# Uncharacterized ABC transporter ATP-binding protein YhcH (yhcH), Bacillus subtilis

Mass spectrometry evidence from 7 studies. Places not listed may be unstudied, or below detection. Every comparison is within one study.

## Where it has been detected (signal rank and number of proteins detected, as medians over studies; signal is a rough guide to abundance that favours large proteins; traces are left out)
- cultured cells	no. 880 of 1700 (6 studies, 540 to 1000)
- pellicle biofilm	no. 1200 of 2500 (1 study)

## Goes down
- Bacillus subtilis PY79 wild-type cells; 3% ethanol (60 min) vs untreated: 1.7x (n=3)
- Bacillus subtilis PY79 cells with clean deletion of rsbRA-rsbS and all other stressosome components; 3% ethanol (60 min) vs untreated, in stressosome deletion strain: 1.6x (n=3)
- Bacillus subtilis PY79 cells with stop codons in rsbRA and rsbS and deletion of other stressosome components; 3% ethanol (60 min) vs untreated, in rsbRA/rsbS stop-codon strain: 1.7x (n=3)
- Bacillus subtilis cultures grown in LB medium at 37 °C; 60 min at 54 °C vs before heat shock, wild type: 2.2x (n=3)
- Bacillus subtilis cultures grown in LB medium at 37 °C; ymcA deletion vs wild type, before heat shock: 2.3x (n=3)
- pellicle biofilm of Bacillus subtilis NCIB 3610; 20 h vs 8 h of biofilm growth: 1.7x (n=3)
- pellicle biofilm of Bacillus subtilis NCIB 3610; 32 h vs 8 h of biofilm growth: 1.6x (n=3)